== PA1807 (Probable ATP-binding component of ABC transporter), Pseudomonas aeruginosa ==

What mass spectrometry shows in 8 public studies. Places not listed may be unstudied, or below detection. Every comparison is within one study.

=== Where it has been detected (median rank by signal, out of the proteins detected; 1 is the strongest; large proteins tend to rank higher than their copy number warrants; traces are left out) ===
intracellular in epithelial cells (Pseudomonas aeruginosa with Homo sapiens); #670 of 4200 (1 study)
cultured cells (Pseudomonas aeruginosa with Pseudomonas phage WCHPA-P1); #1100 of 3400 (1 study)
cultured cells; #1500 of 3300 (7 studies, 540 to 1900)
cultured cells (Pseudomonas aeruginosa with Pseudomonas phage phiKZ); #1600 of 3300 (1 study)

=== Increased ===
carbenicillin (4 h) vs untreated 4 h control — Pseudomonas aeruginosa clinical isolate LESB58 grown in cation-adjusted Mueller-Hinton broth — 3.5-fold (n=4)
oxaborole-resistant mutant 5 vs wild type — Pseudomonas aeruginosa cultured in LB medium to early stationary phase — 1.6-fold (n=4)
oxaborole-resistant mutant 7 vs wild type — Pseudomonas aeruginosa cultured in LB medium to early stationary phase — 1.6-fold (n=4)
oxaborole-resistant mutant 11 vs wild type — Pseudomonas aeruginosa cultured in LB medium to early stationary phase — 1.5-fold (n=4)